== Cer 18:0;O2/20:2 ==

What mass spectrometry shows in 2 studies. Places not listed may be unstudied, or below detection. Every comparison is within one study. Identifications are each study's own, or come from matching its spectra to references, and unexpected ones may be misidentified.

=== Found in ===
• liver (Mus musculus): 1 study
• liver tumor (Mus musculus): 1 study

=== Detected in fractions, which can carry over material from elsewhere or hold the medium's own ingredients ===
• SH-SY5Y cells, endolysosomes (Homo sapiens): 1 study